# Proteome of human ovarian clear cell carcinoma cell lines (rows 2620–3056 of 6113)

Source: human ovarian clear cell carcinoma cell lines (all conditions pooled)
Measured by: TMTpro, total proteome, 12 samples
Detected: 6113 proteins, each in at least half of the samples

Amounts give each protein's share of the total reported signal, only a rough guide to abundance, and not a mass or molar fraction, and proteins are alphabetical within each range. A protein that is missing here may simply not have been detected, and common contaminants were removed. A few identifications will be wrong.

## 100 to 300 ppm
AAK1 [Q2M2I8]
ABHD10 [Q9NUJ1]
ADRM1 [Q16186]
AGFG1 [P52594]
AK1 [P00568]
AKR1C3 [P42330]
AKT1 [P31749]
ANKRD52 [Q8NB46]
APIP [Q96GX9]
ARGLU1 [Q9NWB6]
ARHGAP5 [Q13017]
ATG16L1 [Q676U5]
BNIP1 [Q12981]
BPHL [Q86WA6]
CAMSAP1 [Q5T5Y3]
CBSL [P0DN79]
CCDC137 [Q6PK04]
CCDC9 [Q9Y3X0]
CD47 [Q08722]
CDK4 [P11802]
CELF1 [Q92879]
CGGBP1 [Q9UFW8]
CIRBP [Q14011]
CNOT3 [O75175]
COG5 [Q9UP83]
COMT [P21964]
CSNK2B [P67870]
CTSB [P07858]
CTSZ [Q9UBR2]
CUEDC2 [Q9H467]
CUL4B [Q13620]
CYB5A [P00167]
CYBA [P13498]
CYFIP2 [Q96F07]
DDX49 [Q9Y6V7]
DENR [O43583]
DHCR7 [Q9UBM7]
DIAPH2 [O60879]
DNAJC1 [Q96KC8]
DPM1 [O60762]
DTD1 [Q8TEA8]
DUSP12 [Q9UNI6]
DUSP3 [P51452]
DYNLL2 [Q96FJ2]
EIF2D [P41214]
ENY2 [Q9NPA8]
ERAP1 [Q9NZ08]
EXOSC9 [Q06265]
FAH [P16930]
FARS2 [O95363]
FDFT1 [P37268]
FHIP2A [Q5W0V3]
FXR2 [P51116]
GCLC [P48506]
GLA [P06280]
GLRX5 [Q86SX6]
GLTP [Q9NZD2]
GMFB [P60983]
GNL1 [P36915]
GOLPH3L [Q9H4A5]
GTF3C3 [Q9Y5Q9]
GUK1 [Q16774]
HMGCL [P35914]
IDH3G [P51553]
IRF2BP1 [Q8IU81]
KDM5C [P41229]
KPNA1 [P52294]
KYNU [Q16719]
LEMD2 [Q8NC56]
LMF2 [Q9BU23]
LRATD2 [Q96KN1]
LYPLA1 [O75608]
MAD2L1 [Q13257]
MAP1S [Q66K74]
MAPK14 [Q16539]
MGST1 [P10620]
MMP14 [P50281]
MYDGF [Q969H8]
NBN [O60934]
NCOA5 [Q9HCD5]
NDUFB6 [O95139]
NELFE [P18615]
NIP7 [Q9Y221]
NOB1 [Q9ULX3]
NQO2 [P16083]
OCIAD2 [Q56VL3]
OTUD6B [Q8N6M0]
PCF11 [O94913]
PDPR [Q8NCN5]
PDS5B [Q9NTI5]
PFDN4 [Q9NQP4]
PGP [A6NDG6]
PHF5A [Q7RTV0]
PHPT1 [Q9NRX4]
PIK3C2A [O00443]
PIP4K2C [Q8TBX8]
PLPBP [O94903]
POLR2H [P52434]
PRCP [P42785]
PRPS1 [P60891]
QDPR [P09417]
RAB23 [Q9ULC3]
RABEPK [Q7Z6M1]
RHEB [Q15382]
RHPN2 [Q8IUC4]
RNASEH2B [Q5TBB1]
RNASET2 [O00584]
RPA2 [P15927]
RPTOR [Q8N122]
RRM2B [Q7LG56]
RRP7A [Q9Y3A4]
RRP8 [O43159]
SBNO1 [A3KN83]
SEC11A [P67812]
SIPA1 [Q96FS4]
SLC25A11 [Q02978]
SLC38A10 [Q9HBR0]
SMAD2 [Q15796]
SP1 [P08047]
SPCS2 [Q15005]
STK24 [Q9Y6E0]
STK26 [Q9P289]
STK39 [Q9UEW8]
TAF6 [P49848]
TAP2 [Q03519]
TCIRG1 [Q13488]
TDP1 [Q9NUW8]
TELO2 [Q9Y4R8]
TMA16 [Q96EY4]
TOX4 [O94842]
TP53BP2 [Q13625]
TRNT1 [Q96Q11]
UBE2Z [Q9H832]
UBE4A [Q14139]
UQCRFS1 [P47985]
UROD [P06132]
UTP11 [Q9Y3A2]
VAMP7 [P51809]
VPS25 [Q9BRG1]
VPS36 [Q86VN1]
XPR1 [Q9UBH6]
XRCC4 [Q13426]
XXYLT1 [Q8NBI6]
ZC3HC1 [Q86WB0]
ZMAT2 [Q96NC0]
ZWILCH [Q9H900]

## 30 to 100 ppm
AAAS [Q9NRG9]
AACS [Q86V21]
ABI1 [Q8IZP0]
ABRAXAS2 [Q15018]
ACOT1 [Q86TX2]
ACP1 [P24666]
ACSS2 [Q9NR19]
AJUBA [Q96IF1]
AKT2 [P31751]
ANAPC5 [Q9UJX4]
ANKLE2 [Q86XL3]
ARF5 [P84085]
ARHGEF12 [Q9NZN5]
ARID4B [Q4LE39]
ARMC6 [Q6NXE6]
ASAP2 [O43150]
ASPSCR1 [Q9BZE9]
ATP5F1E [P56381]
ATP5IF1 [Q9UII2]
BCAR3 [O75815]
BCR [P11274]
BMP2K [Q9NSY1]
BPNT2 [Q9NX62]
BRD8 [Q9H0E9]
BROX [Q5VW32]
BUB1B [O60566]
C11orf54 [Q9H0W9]
CASP3 [P42574]
CCNH [P51946]
CCZ1B [P86790]
CD59 [P13987]
CDC23 [Q9UJX2]
CEMIP2 [Q9UHN6]
CFAP36 [Q96G28]
CFDP1 [Q9UEE9]
CHAF1B [Q13112]
CHMP2A [O43633]
CHMP2B [Q9UQN3]
CHMP3 [Q9Y3E7]
CIAO1 [O76071]
CLCC1 [Q96S66]
CLYBL [Q8N0X4]
CMSS1 [Q9BQ75]
CMTR1 [Q8N1G2]
COPS8 [Q99627]
CSTB [P04080]
CTDSPL2 [Q05D32]
CWC15 [Q9P013]
CWC27 [Q6UX04]
DAXX [Q9UER7]
DCDC2 [Q9UHG0]
DECR2 [Q9NUI1]
DIMT1 [Q9UNQ2]
DNAJC17 [Q9NVM6]
DYNC2H1 [Q8NCM8]
EDC3 [Q96F86]
EHBP1L1 [Q8N3D4]
ELOVL1 [Q9BW60]
EPN2 [O95208]
FAM162A [Q96A26]
FASTKD2 [Q9NYY8]
FBXO22 [Q8NEZ5]
FN3KRP [Q9HA64]
FNBP1 [Q96RU3]
FNBP4 [Q8N3X1]
FOCAD [Q5VW36]
FRG1 [Q14331]
FTL [P02792]
GATB [O75879]
GET4 [Q7L5D6]
GFUS [Q13630]
GINS1 [Q14691]
GMPPA [Q96IJ6]
GNA11 [P29992]
GNAI2 [P04899]
GNAQ [P50148]
GOLM2 [Q6P4E1]
GOSR1 [O95249]
GPATCH4 [Q5T3I0]
GPR107 [Q5VW38]
GRN [P28799]
GSDMD [P57764]
GSTM2 [P28161]
GTF2H2 [Q13888]
HAUS7 [Q99871]
HCCS [P53701]
HIBADH [P31937]
HIF1AN [Q9NWT6]
HINT1 [P49773]
HMCES [Q96FZ2]
HMGN3 [Q15651]
IFI35 [P80217]
IMP4 [Q96G21]
INTS13 [Q9NVM9]
IPO8 [O15397]
IRF2BPL [Q9H1B7]
IRF3 [Q14653]
KDM1B [Q8NB78]
KRI1 [Q8N9T8]
LARP4 [Q71RC2]
LGALS3BP [Q08380]
LIN7C [Q9NUP9]
LLGL2 [Q6P1M3]
LPCAT3 [Q6P1A2]
LRRC8A [Q8IWT6]
M6PR [P20645]
MAVS [Q7Z434]
MECOM [Q03112]
MED12 [Q93074]
MED23 [Q9ULK4]
METAP1 [P53582]
MGME1 [Q9BQP7]
MIA2 [Q96PC5]
MICAL1 [Q8TDZ2]
MIF [P14174]
MINPP1 [Q9UNW1]
MPHOSPH10 [O00566]
MPP7 [Q5T2T1]
MRI1 [Q9BV20]
MRPL2 [Q5T653]
MRPL38 [Q96DV4]
MRPL47 [Q9HD33]
MRPL53 [Q96EL3]
MRPS15 [P82914]
MRPS18A [Q9NVS2]
MRPS26 [Q9BYN8]
MRPS34 [P82930]
MRPS6 [P82932]
MTAP [Q13126]
MTCH1 [Q9NZJ7]
MTHFD2 [P13995]
MTIF2 [P46199]
MYCBP [Q99417]
MYCBP2 [O75592]
NAA16 [Q6N069]
NAA30 [Q147X3]
NARS2 [Q96I59]
NDUFA8 [P51970]
NDUFS8 [O00217]
NECAP2 [Q9NVZ3]
NHERF2 [Q15599]
NIF3L1 [Q9GZT8]
NIT1 [Q86X76]
NMI [Q13287]
NMT2 [O60551]
NOL9 [Q5SY16]
NOP16 [Q9Y3C1]
NOP9 [Q86U38]
NSA2 [O95478]
NSRP1 [Q9H0G5]
NT5C3A [Q9H0P0]
NUDCD3 [Q8IVD9]
NUDT9 [Q9BW91]
NUF2 [Q9BZD4]
OSGEP [Q9NPF4]
PARD6B [Q9BYG5]
PAWR [Q96IZ0]
PAXBP1 [Q9Y5B6]
PDZD8 [Q8NEN9]
PEA15 [Q15121]
PEG10 [Q86TG7]
PFDN1 [O60925]
PFKFB2 [O60825]
PFN2 [P35080]
PHC2 [Q8IXK0]
PIGS [Q96S52]
PIK3CA [P42336]
PKD2 [Q13563]
PLBD2 [Q8NHP8]
PLD3 [Q8IV08]
PLOD2 [O00469]
PNISR [Q8TF01]
PNO1 [Q9NRX1]
POFUT1 [Q9H488]
POLR2G [P62487]
POLR3F [Q9H1D9]
PON2 [Q15165]
PPIE [Q9UNP9]
PPIL3 [Q9H2H8]
PPM1A [P35813]
PPP1CB [P62140]
PPP1R13L [Q8WUF5]
PPP1R2 [P41236]
PPP2R5A [Q15172]
PRCC [Q92733]
PREB [Q9HCU5]
PRIM2 [P49643]
PRKCD [Q05655]
PTPN2 [P17706]
PTPN6 [P29350]
PTPRA [P18433]
PUDP [Q08623]
PVR [P15151]
RAB32 [Q13637]
RAB4A [P20338]
RALA [P11233]
RANBP6 [O60518]
RAP1B [P61224]
RARS2 [Q5T160]
RBM47 [A0AV96]
RBPMS [Q93062]
RNPS1 [Q15287]
RP2 [O75695]
RPL22 [P35268]
RPL37 [P61927]
RPRD1B [Q9NQG5]
RRAS [P10301]
RRP9 [O43818]
RSRC2 [Q7L4I2]
SAP30BP [Q9UHR5]
SAR1A [Q9NR31]
SCAMP1 [O15126]
SDHC [Q99643]
SEPHS1 [P49903]
SEPTIN8 [Q92599]
SESTD1 [Q86VW0]
SF3B4 [Q15427]
SH3BP1 [Q9Y3L3]
SH3GLB1 [Q9Y371]
SHMT1 [P34896]
SIL1 [Q9H173]
SLC16A6 [O15403]
SLC20A2 [Q08357]
SLC25A22 [Q9H936]
SLC35B2 [Q8TB61]
SLC7A5 [Q01650]
SLX9 [Q9NSI2]
SMARCA2 [P51531]
SMC6 [Q96SB8]
SMG1 [Q96Q15]
SMG6 [Q86US8]
SNRPB2 [P08579]
SORBS2 [O94875]
SPG21 [Q9NZD8]
SPIN1 [Q9Y657]
SRC [P12931]
SRSF10 [O75494]
SRSF2 [Q01130]
STAM2 [O75886]
STX18 [Q9P2W9]
STX4 [Q12846]
STX6 [O43752]
SUMO1 [P63165]
SUMO2 [P61956]
SUN1 [O94901]
TANGO6 [Q9C0B7]
TCF20 [Q9UGU0]
TEX264 [Q9Y6I9]
TFAP2A [P05549]
TGFB1 [P01137]
THADA [Q6YHU6]
TIMM8B [Q9Y5J9]
TK1 [P04183]
TMED2 [Q15363]
TMED4 [Q7Z7H5]
TMED7 [Q9Y3B3]
TMEM109 [Q9BVC6]
TMEM245 [Q9H330]
TMSB10 [P63313]
TOE1 [Q96GM8]
TOP3B [O95985]
TRAM1 [Q15629]
TRMT5 [Q32P41]
TTC4 [O95801]
TUBB3 [Q13509]
UACA [Q9BZF9]
UBA52 [P62987]
UBE2E1 [P51965]
UBE2V1 [Q13404]
UBR2 [Q8IWV8]
UBR7 [Q8N806]
UCHL3 [P15374]
UEVLD [Q8IX04]
UFC1 [Q9Y3C8]
UQCRQ [O14949]
USP3 [Q9Y6I4]
USP39 [Q53GS9]
UTP3 [Q9NQZ2]
WAC [Q9BTA9]
WDR18 [Q9BV38]
WDR26 [Q9H7D7]
WIPF2 [Q8TF74]
WRNIP1 [Q96S55]
XRN1 [Q8IZH2]
ZBTB10 [Q96DT7]
ZC3H7B [Q9UGR2]
ZHX2 [Q9Y6X8]
ZNF148 [Q9UQR1]
ZNF281 [Q9Y2X9]
ZNHIT6 [Q9NWK9]
ZZEF1 [O43149]